Caenorhabditis elegans CELE_F21D5.3, Multicopper oxidase

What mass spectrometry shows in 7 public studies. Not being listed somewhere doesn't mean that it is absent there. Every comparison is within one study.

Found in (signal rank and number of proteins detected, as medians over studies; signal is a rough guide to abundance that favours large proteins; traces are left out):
* intestine [#570 of 1800 (1 study)]
* whole organism [#2200 of 4200 (2 studies, 1200 to 3300)]
* young adult [#2500 of 4900 (1 study)]
* whole animal [#2800 of 6000 (1 study)]

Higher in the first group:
* vhl-1(ok161) mutant vs wild type — young adult Caenorhabditis elegans worms — 5.4-fold (n=3)

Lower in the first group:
* UV-B (60 mJ/cm2, 6 h) vs mock treatment — whole L1 larvae of Caenorhabditis elegans (wild type N2) — 1.5-fold (n=5)
* UV-B (60 mJ/cm2, 6 h) vs mock treatment — whole L1 larvae of Caenorhabditis elegans lin-52(n771) mutants — 1.8-fold (n=5)
* 200 µg/mL silica nanoparticles vs water mock control — whole 4-day-old adult Caenorhabditis elegans EG1285 unc-47p::GFP GABAergic reporter worms — 2.1-fold (n=6)
* cisplatin (300 ug/ml, 6 h) vs untreated — 1-day-old adult Caenorhabditis elegans wild-type worms — 1.5-fold (n=4)

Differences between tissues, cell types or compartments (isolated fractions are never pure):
* gonad vs intestine, tissue pooled from five worms — Caenorhabditis elegans — quantified only in intestine, 5 worms (n=4)
* gonad vs intestine — Caenorhabditis elegans — quantified only in intestine (n=3)